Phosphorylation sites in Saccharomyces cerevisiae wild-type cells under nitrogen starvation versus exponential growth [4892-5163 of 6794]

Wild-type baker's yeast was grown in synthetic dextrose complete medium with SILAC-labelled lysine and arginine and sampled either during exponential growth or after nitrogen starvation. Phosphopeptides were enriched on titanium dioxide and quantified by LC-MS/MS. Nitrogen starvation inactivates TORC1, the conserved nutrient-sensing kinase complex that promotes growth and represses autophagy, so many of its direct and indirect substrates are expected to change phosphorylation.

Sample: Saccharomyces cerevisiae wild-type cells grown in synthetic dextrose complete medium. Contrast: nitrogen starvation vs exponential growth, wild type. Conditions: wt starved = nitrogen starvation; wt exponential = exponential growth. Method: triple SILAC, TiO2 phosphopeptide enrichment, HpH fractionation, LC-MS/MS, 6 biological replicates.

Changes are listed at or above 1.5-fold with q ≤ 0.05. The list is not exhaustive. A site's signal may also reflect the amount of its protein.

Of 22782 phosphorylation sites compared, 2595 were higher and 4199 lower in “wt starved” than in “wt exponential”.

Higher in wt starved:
UBP3-associated protein BRE5 (BRE5 S252) [P53741]: 1.5×; Protease A inhibitor 3 (PAI3 S35) [P01094]: 1.5×; Mannose 6-phosphate receptor-like protein 1 (MRL1 S339) [Q06815]: 1.5×; M-phase inducer phosphatase (MIH1 S137) [P23748]: 1.5×; Endoplasmic reticulum chaperone BiP (KAR2 S574) [P16474]: 1.5×; Rho-type GTPase-activating protein 2 (RGA2 S677) [Q06407]: 1.5×; Zinc finger protein STP3 (STP3 S121) [Q05937]: 1.5×; Flippase kinase 1 (FPK1 S99) [P53739]: 1.5×; Bud site selection protein 3 (BUD3 S10) [P25558]: 1.5×; Aminotriazole resistance protein (ATR1 S12) [P13090]: 1.5×; Exocyst complex component SEC10 (SEC10 S519) [Q06245]: 1.5×; Resistance to glucose repression protein 1 (REG1 S242) [Q00816]: 1.5×; AN1-type zinc finger protein TMC1 (TMC1 S58) [Q08422]: 1.5×; Regulatory protein SWI4 (SWI4 T458) [P25302]: 1.5×.
Oligomycin resistance ATP-dependent permease YOR1 (YOR1 S851) [P53049]: 1.5×; Down-regulator of invasive growth 1 (DIG1 S286) [Q03063]: 1.5×; Respiration factor 2 (RSF2 S323) [P46974]: 1.5×; Protein FAF1 (FAF1 S47 and/or S48 and/or S55) [P40546]: 1.5×; Serine/threonine-protein kinase AKL1 (AKL1 S458) [P38080]: 1.5×; GLC7-interacting protein 3 (GIP3 S1028) [Q03016]: 1.5×; Inositol hexakisphosphate kinase 1 (KCS1 S580) [Q12494]: 1.5×; Serine/threonine-protein kinase BCK1/SLK1/SSP31 (BCK1 S1070) [Q01389]: 1.5×; Peptidyl-prolyl cis-trans isomerase ESS1 (ESS1 S3) [P22696]: 1.5×; ATF/CREB activator 2 (CST6 S135) [P40535]: 1.5×; Glutamine sensor PIB2 (PIB2 S399) [P53191]: 1.5×; Serine/threonine-protein kinase YPK1 (YPK1 S71) [P12688]: 1.5×; Protein WHI4 (WHI4 S634) [Q07655]: 1.5×; Protein SPA2 (SPA2 S986) [P23201]: 1.5×.
Cell division control protein 25 (CDC25 T597) [P04821]: 1.5×; Large ribosomal subunit protein uL23 (RPL25 S69) [P04456]: 1.5×; Transcriptional activator HAP5 (HAP5 S60) [Q02516]: 1.5×; Manganese resistance protein MNR2 (MNR2 S630) [P35724]: 1.5×; DNA mismatch repair protein MSH6 (MSH6 T122) [Q03834]: 1.5×; Phosphatidic acid phosphohydrolase 1 (PAH1 S617) [P32567]: 1.5×; Protein NSG1 (NSG1 S76) [P38837]: 1.5×; Inner centromere protein SLI15 (SLI15 S178) [P38283]: 1.5×; 3-hydroxy-3-methylglutaryl-coenzyme A reductase 1 (HMG1 S577) [P12683]: 1.5×; Bud site selection protein 14 (BUD14 S664) [P27637]: 1.5×; Metallothionein expression activator (ACE2 T713) [P21192]: 1.5×; Protein ECM25 (ECM25 T410) [P32525]: 1.5×; Transcription initiation factor TFIID subunit 11 (TAF11 S236) [Q04226]: 1.5×; Serine/threonine-protein kinase RIM15 (RIM15 T1075) [P43565]: 1.5×.
Cysteine protease ATG4 (ATG4 S401 and/or S404) [P53867]: 1.5×; Potassium-activated aldehyde dehydrogenase, mitochondrial (ALD4 S96) [P46367]: 1.5×; Vacuolar protein sorting-associated protein 41 (VPS41 S16) [P38959]: 1.5×; Glycerol-3-phosphate O-acyltransferase 2 (GPT2 S623) [P36148]: 1.5×; Biogenesis of lysosome-related organelles complex 1 subunit CNL1 (CNL1 S11) [Q06333]: 1.5×; Elongation factor 1-beta (EFB1 S49) [P32471]: 1.5×; Putative uncharacterized protein YLR173W (YLR173W S5) [Q06247]: 1.5×; Chromatin structure-remodeling complex subunit RSC9 (RSC9 T13) [Q03124]: 1.5×; ATP-dependent molecular chaperone HSC82 (HSC82 S415) [P15108]: 1.5×; Eukaryotic translation initiation factor 2A (YGR054W S564) [P53235]: 1.5×; cAMP-dependent protein kinase type 3 (TPK3 T22) [P05986]: 1.5×; Non-selective voltage-gated ion channel 1 (POR1 S101) [P04840]: 1.5×; Glycerol-3-phosphate dehydrogenase [NAD(+)] 1 (GPD1 S24) [Q00055]: 1.5×; Calcium/calmodulin-dependent protein kinase I (CMK1 S11) [P27466]: 1.5×.
ADP-ribosylation factor-binding protein GGA1 (GGA1 T348) [Q06336]: 1.5×; BEM1-interacting protein 2 (BOI2 S497) [P39969]: 1.5×; m7GpppN-mRNA hydrolase (DCP2 S728) [P53550]: 1.5×; Fumarate reductase 2 (OSM1 S26) [P21375]: 1.5×; ER membrane protein complex subunit 4 (EMC4 T53) [P53073]: 1.5×; AP-1 complex subunit beta-1 (APL2 S703) [P36000]: 1.5×; E3 ubiquitin-protein ligase RSP5 (RSP5 S215) [P39940]: 1.5×; Cap-associated protein CAF20 (CAF20 S78) [P12962]: 1.5×; UBP3-associated protein BRE5 (BRE5 S339) [P53741]: 1.5×; Valine/tyrosine/tryptophan amino-acid permease 1 (TAT1 S13) [P38085]: 1.5×; DNA repair protein XRS2 (XRS2 S405) [P33301]: 1.5×; Elongation factor 1-alpha (TEF1 S394) [P02994]: 1.5×; Large ribosomal subunit protein eL37A (RPL37A T33) [P49166]: 1.5×; Ino eighty subunit 3 (IES3 T28) [Q12345]: 1.5×.
Protein STU1 (STU1 S1001) [P38198]: 1.5×; Trehalose synthase complex regulatory subunit TSL1 (TSL1 S56) [P38427]: 1.5×; Histone deacetylase HOS1 (HOS1 S110) [Q12214]: 1.5×; E3 SUMO-protein ligase SIZ1 (SIZ1 S695) [Q04195]: 1.5×; Hexokinase-1 (HXK1 S158) [P04806]: 1.5×; Transcription factor PDR1 (PDR1 T5) [P12383]: 1.5×; Cap-associated protein CAF20 (CAF20 S91) [P12962]: 1.5×; Uncharacterized protein YLR257W (YLR257W S156) [Q06146]: 1.5×; Protein kinase C-like 1 (PKC1 S772) [P24583]: 1.5×; Protein SOK2 (SOK2 S236) [P53438]: 1.5×; Protein SCP160 (SCP160 S94) [P06105]: 1.5×; Peroxisomal membrane protein PEX30 (PEX30 T485) [Q06169]: 1.5×; Bud site selection protein 8 (BUD8 T132) [P41698]: 1.5×; Eisosome protein 1 (EIS1 S136) [Q05050]: 1.5×.
Protein HOL1 (HOL1 T288) [P53389]: 1.5×; EH domain-containing and endocytosis protein 1 (EDE1 S1087) [P34216]: 1.5×; Bud neck protein 5 (BNI5 S273) [P53890]: 1.5×; Trehalose synthase complex regulatory subunit TPS3 (TPS3 S181) [P38426]: 1.5×; Serine/threonine-protein kinase ATG1 (ATG1 S647) [P53104]: 1.5×; Protein FYV8 (FYV8 S2) [P46949]: 1.5×; ARF guanine-nucleotide exchange factor 2 (GEA2 S299) [P39993]: 1.5×; Protein SPP41 (SPP41 S1252) [P38904]: 1.5×; Serine/threonine-protein kinase CAK1 (CAK1 S205) [P43568]: 1.5×; Nucleoporin NUP2 (NUP2 S572) [P32499]: 1.5×; Transcriptional regulatory protein SIN3 (SIN3 S1091) [P22579]: 1.5×; Negative regulator of sporulation MDS3 (MDS3 T920) [P53094]: 1.5×; DNA topoisomerase 2 (TOP2 S1392) [P06786]: 1.5×; 5-methyltetrahydropteroyltriglutamate--homocysteine methyltransferase (MET6 S376) [P05694]: 1.5×.
EH domain-containing and endocytosis protein 1 (EDE1 T1340) [P34216]: 1.5×; Protein SBE2 (SBE2 S474) [P42223]: 1.5×; Homoserine dehydrogenase (HOM6 S299) [P31116]: 1.5×; Threonine--tRNA ligase, cytoplasmic (THS1 S21) [P04801]: 1.5×; Chromatin modification-related protein YNG2 (YNG2 S137) [P38806]: 1.5×; ADP-ribosylation factor GTPase-activating protein effector protein 2 (AGE2 S159) [P40529]: 1.5×; Heat shock protein SSA1 (SSA1 S603) [P10591]: 1.5×; ULP1-interacting protein 4 (UIP4 S131) [Q08926]: 1.5×; Tricalbin-3 (TCB3 S67) [Q03640]: 1.5×; Bud site selection protein 14 (BUD14 S378) [P27637]: 1.5×; GTP-binding nuclear protein GSP1/CNR1 (GSP1 T12) [P32835]: 1.5×; Guanine nucleotide-binding protein alpha-2 subunit (GPA2 S116) [P10823]: 1.5×; Zinc finger transcription factor YRM1 (YRM1 S12) [Q12340]: 1.5×; F-actin capping regulator BSP1 (BSP1 S265) [Q06604]: 1.5×.
GTPase-activating protein SAC7 (SAC7 S35) [P17121]: 1.5×; Flavin carrier protein 2 (FLC2 S765) [P39719]: 1.5×; Mediator of RNA polymerase II transcription subunit 13 (SSN2 S748) [P38931]: 1.5×; Oxysterol-binding protein homolog 2 (OSH2 S496) [Q12451]: 1.5×; Mediator of RNA polymerase II transcription subunit 10 (NUT2 S148) [Q06213]: 1.5×; Glycerophosphocholine phosphodiesterase GDE1 (GDE1 S256) [Q02979]: 1.5×; Serine/threonine-protein kinase RIM15 (RIM15 S1538) [P43565]: 1.5×; APC/C activator protein CDH1 (CDH1 T157) [P53197]: 1.5×; Weak acid resistance protein 1 (WAR1 S207) [Q03631]: 1.5×; Zinc-regulated protein 8 (ZRG8 S275) [P40021]: 1.5×; ADP-ribosylation factor guanine nucleotide-exchange factor SEC7 (SEC7 S792) [P11075]: 1.5×; Myosin tail region-interacting protein MTI1 (BBC1 S609) [P47068]: 1.5×; Chromatin structure-remodeling complex protein RSC8 (RSC8 S15) [P43609]: 1.5×; PH domain-containing protein YHR131C (YHR131C S423) [P38835]: 1.5×.
Periodic tryptophan protein 1 (PWP1 S108) [P21304]: 1.5×; Protein SOK2 (SOK2 S262) [P53438]: 1.5×; U1 SNP1-associating protein 1 (USA1 S379) [Q03714]: 1.5×; Kinetochore protein SLK19 (SLK19 S189) [Q08581]: 1.5×; Mitochondrial biogenesis regulation protein 1 (MBR1 S102) [P23493]: 1.5×; AP-2 complex subunit alpha (APL3 S736) [P38065]: 1.5×; Protein YPR117W (HOB2 S2276) [Q06116]: 1.5×; Inactive diphosphatase DCS2 (DCS2 S341) [Q12123]: 1.5×; DNA polymerase alpha subunit B (POL12 S97) [P38121]: 1.5×; SAGA complex subunit SPT7 (SPT7 S95) [P35177]: 1.5×.

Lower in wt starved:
Protein KRI1 (KRI1 S159) [P42846]: 1.9×; Uncharacterized protein YMR196W (YMR196W S984) [Q04336]: 1.9×; Protein SSD1 (SSD1 S328) [P24276]: 1.9×; Glycolytic genes transcriptional activator GCR2 (GCR2 S249) [Q01722]: 1.9×; Protein BZZ1 (BZZ1 S463) [P38822]: 1.9×; Filament protein FIN1 (FIN1 S124) [Q03898]: 1.9×; Protein ROD1 (ROD1 S723) [Q02805]: 1.9×; Target of rapamycin complex 1 subunit TCO89 (TCO89 S411) [Q08921]: 1.9×; Chromosomal passenger complex protein BIR1 (BIR1 T722) [P47134]: 1.9×; Protein PAM1 (PAM1 S577) [P37304]: 1.9×; Manganese resistance protein MNR2 (MNR2 S146) [P35724]: 1.9×; Pre-mRNA-splicing factor CWC21 (CWC21 T121) [Q03375]: 1.9×; RNA polymerase-associated protein RTF1 (RTF1 S464) [P53064]: 1.9×; Arrestin-related trafficking adapter 3 (ALY2 S793) [P47029]: 1.9×; Rho-type GTPase-activating protein 1 (RGA1 S593) [P39083]: 1.9×; Target of rapamycin complex 2 subunit AVO1 (AVO1 S453) [Q08236]: 1.9×; Zinc finger protein MSN4 (MSN4 S532) [P33749]: 1.9×; Bud site selection protein 27 (BUD27 T548) [P43573]: 1.9×; Factor interacting with REF2 (FIR1 T6) [P40020]: 1.9×; Probable serine/threonine-protein kinase KKQ8 (KKQ8 S103) [P36004]: 1.9×; UBX domain-containing protein 4 (UBX4 T379) [P54730]: 1.9×; Mediator of RNA polymerase II transcription subunit 15 (GAL11 T750) [P19659]: 1.9×; Bud site selection protein 3 (BUD3 T1137) [P25558]: 1.9×; Tricalbin-3 (TCB3 S1373) [Q03640]: 1.9×; Serine/threonine-protein kinase RAD53 (RAD53 S750) [P22216]: 1.9×; DNA replication regulator SLD3 (SLD3 T600) [P53135]: 1.9×.
Anaphase-promoting complex subunit 9 (APC9 T36) [Q12107]: 1.9×; Nuclear division defective protein 1 (NDD1 T183) [Q08887]: 1.9×; Serine/threonine-protein kinase CLA4 (CLA4 S284) [P48562]: 1.9×; Ribosomal RNA-processing protein 14 (RRP14 S107) [P36080]: 1.9×; Protein HPH1 (FRT1 S385) [Q99332]: 1.9×; Transcription initiation factor TFIID subunit 14 (TAF14 T154) [P35189]: 1.9×; Altered inheritance of mitochondria protein 24, mitochondrial (AIM24 S19) [P47127]: 1.9×; Inner nuclear membrane protein SRC1 (SRC1 S294) [Q03707]: 1.9×; Nucleoporin NUP1 (NUP1 S637) [P20676]: 1.9×; Styryl dye vacuolar localization protein 3 (SVL3 S488) [Q03088]: 1.9×; Serine/threonine-protein kinase MPS1 (MPS1 S292) [P54199]: 1.9×; Nucleolar protein 13 (NOP13 S101) [P53883]: 1.9×; Elongin-A (ELA1 S233) [P53861]: 1.9×; PHO85 cyclin-8 (PCL8 S10) [Q08966]: 1.9×; Seventh homolog of septin 1 (SHS1 S58) [Q07657]: 1.9×; Elongation factor Tu, mitochondrial (TUF1 S25) [P02992]: 1.9×; Triacylglycerol lipase 4 (TGL4 S749) [P36165]: 1.9×; SNF1 protein kinase subunit beta-1 (SIP1 S397) [P32578]: 1.9×; BEM1-interacting protein 2 (BOI2 T16) [P39969]: 1.9×; SAGA complex subunit SGF29 (SGF29 S139) [P25554]: 1.9×; DNA polymerase delta subunit 3 (POL32 S321) [P47110]: 1.9×; Myosin-2 (MYO2 S1507) [P19524]: 1.9×; Bromodomain-containing factor 2 (BDF2 S54) [Q07442]: 1.9×; Serine/threonine-protein kinase KIN2 (KIN2 S885) [P13186]: 1.9×; BEM1-interacting protein 1 (BOI1 S661) [P38041]: 1.9×; Telomere length regulator protein RIF1 (RIF1 S67) [P29539]: 1.9×.
CBK1 kinase activator protein MOB2 (MOB2 S13) [P43563]: 1.9×; Zinc finger protein MSN2 (MSN2 S398) [P33748]: 1.9×; GTPase-activating protein GYP2 (MDR1 S862) [P53258]: 1.9×; Pheromone-regulated membrane protein 5 (PRM5 S268) [P40476]: 1.9×; Antagonist of mitotic exit network protein 1 (AMN1 S33) [P38285]: 1.9×; Nucleolar protein NET1 (NET1 T288) [P47035]: 1.9×; Altered inheritance of mitochondria protein 44 (AIM44 T238) [Q99299]: 1.9×; Altered inheritance of mitochondria protein 3 (AIM3 S667) [P38266]: 1.9×; Pre-mRNA-splicing factor SLT11 (ECM2 T153) [P38241]: 1.9×; U3 small nucleolar RNA-associated protein 16 (BUD21 S16) [Q08492]: 1.9×; Protein PXR1 (PXR1 S147) [P53335]: 1.9×; Uncharacterized glycosyl hydrolase YBR056W (YBR056W T25) [P38081]: 1.9×; SWI/SNF complex subunit SWI3 (SWI3 S149) [P32591]: 1.9×; Probable serine/threonine-protein kinase KKQ8 (KKQ8 S52) [P36004]: 1.9×; Aconitate hydratase, mitochondrial (ACO1 T508) [P19414]: 1.9×; AP-1-like transcription factor YAP2 (CAD1 S302) [P24813]: 1.9×; Single-stranded DNA-binding protein RIM1, mitochondrial (RIM1 S134) [P32445]: 1.9×; LAS seventeen-binding protein 3 (LSB3 T393) [P43603]: 1.9×; Protein VHS2 (VHS2 S177) [P40463]: 1.9×; Target of rapamycin complex 2 subunit TSC11 (TSC11 T158) [P40061]: 1.9×; Uncharacterized protein YGR130C (YGR130C S343) [P53278]: 1.9×; Target of rapamycin complex 2 subunit TSC11 (TSC11 T24) [P40061]: 1.9×; Restriction of telomere capping protein 4 (RTC4 S63) [P53850]: 1.9×; Anaphase-promoting complex subunit CDC16 (CDC16 S103) [P09798]: 1.9×; Zinc-responsive transcriptional regulator ZAP1 (ZAP1 T5) [P47043]: 1.9×; Inhibitory regulator protein IRA1 (IRA1 S916) [P18963]: 1.9×.
Kinesin-like protein KAR3 (KAR3 S61) [P17119]: 1.9×; E3 ubiquitin-protein ligase HEL2 (HEL2 S560) [Q05580]: 1.9×; ARF guanine-nucleotide exchange factor 2 (GEA2 S315) [P39993]: 1.9×; Golgin IMH1 (IMH1 T830) [Q06704]: 1.9×; Ras GTPase-activating-like protein IQG1 (IQG1 S7) [Q12280]: 1.9×; Chitin synthase 2 (CHS2 S150) [P14180]: 1.9×; Nucleolar GTP-binding protein 2 (NOG2 S85) [P53742]: 1.9×; Magnesium transporter ALR1 (ALR1 T673) [Q08269]: 1.9×; Tyrosine-protein phosphatase CDC14 (CDC14 T517) [Q00684]: 1.9×; Thiamine transporter (THI7 S560) [Q05998]: 1.9×; CRE-binding bZIP protein SKO1 (SKO1 T215) [Q02100]: 1.9×; Chromo domain-containing protein 1 (CHD1 T1232) [P32657]: 1.9×; Protein HLR1 (HLR1 S378) [Q04429]: 1.9×; Transcriptional factor SWI5 (SWI5 S488) [P08153]: 1.9×; Zinc-regulated transporter 2 (ZRT2 S170) [Q12436]: 1.9×; Glycerol uptake/efflux facilitator protein (FPS1 T147) [P23900]: 1.9×; Vacuolar cation-chloride cotransporter 1 (VHC1 S674) [P38329]: 1.9×; GTPase-activating protein BEM2/IPL2 (BEM2 S97) [P39960]: 1.9×; J domain-containing protein APJ1 (APJ1 S207) [P53940]: 1.9×; DNA polymerase delta catalytic subunit (POL3 S56) [P15436]: 1.9×; Low-affinity phosphate transporter PHO90 (PHO90 S102) [P39535]: 1.9×; GTPase-interacting component 1 (GIC1 S253) [P38785]: 1.9×; Nuclear division defective protein 1 (NDD1 T332) [Q08887]: 1.9×; DASH complex subunit SPC19 (SPC19 S107) [Q03954]: 1.9×; Nucleoporin NUP1 (NUP1 S7) [P20676]: 1.9×; Nucleoporin NUP60 (NUP60 S450) [P39705]: 1.9×.
Protein NIS1 (NIS1 T272) [P53939]: 1.9×; Vacuolar protein sorting-associated protein 4 (VPS4 S120) [P52917]: 1.9×; Protein SKG3 (SKG3 S676) [Q06315]: 1.9×; Regulator of Ty1 transposition protein 107 (RTT107 S566) [P38850]: 1.9×; SWI5-dependent HO expression protein 3 (SHE3 S372) [P38272]: 1.9×; Pheromone-regulated membrane protein 5 (PRM5 S276) [P40476]: 1.9×; Kelch repeat-containing protein 1 (KEL1 S503) [P38853]: 1.9×; Sterol uptake protein 1 (SUT1 S137) [P53032]: 1.9×; Outer kinetochore KNL1 complex subunit SPC105 (SPC105 T155) [P53148]: 1.9×; FACT complex subunit SPT16 (SPT16 S606) [P32558]: 1.9×; Pro-apoptotic serine protease NMA111 (NMA111 S25) [P53920]: 1.9×; Fe-S cluster assembly protein DRE2 (DRE2 S186) [P36152]: 1.9×; Peptidyl-prolyl cis-trans isomerase (CPR1 S49) [P14832]: 1.9×; Quinidine resistance protein 3 (QDR3 S437) [P38227]: 1.9×; DNA replication ATP-dependent helicase/nuclease DNA2 (DNA2 S340) [P38859]: 1.9×; Ty transcription activator TEC1 (TEC1 S399) [P18412]: 1.9×; Telomere length regulator protein RIF1 (RIF1 S1567) [P29539]: 1.9×; Protein EAR1 (EAR1 S399) [Q03212]: 1.9×; High-affinity potassium transport protein (TRK1 S449) [P12685]: 1.9×; Phosphoglucomutase 1 (PGM1 S337) [P33401]: 1.9×; ADP-ribosylation factor guanine nucleotide-exchange factor SEC7 (SEC7 S6) [P11075]: 1.9×; GTPase-activating protein GYP5 (GYP5 S247) [Q12344]: 1.9×; Protein PLM2 (PLM2 T321) [Q04383]: 1.9×; SPS-sensor component PTR3 (PTR3 S133) [P43606]: 1.9×; Cell division control protein 24 (CDC24 T704) [P11433]: 1.9×; Kinesin-like protein CIN8 (CIN8 T247) [P27895]: 1.9×.
Bud site selection protein 3 (BUD3 T1044) [P25558]: 1.9×; Rho-type GTPase-activating protein 1 (RGA1 S409) [P39083]: 1.9×; Rho-type GTPase-activating protein 2 (RGA2 S707) [Q06407]: 1.9×; Serine/threonine-protein kinase BCK1/SLK1/SSP31 (BCK1 S509) [Q01389]: 1.9×; Putative oligopeptide transporter YGL114W (YGL114W S430) [P53134]: 1.9×; Transcriptional factor SWI5 (SWI5 T418) [P08153]: 1.9×.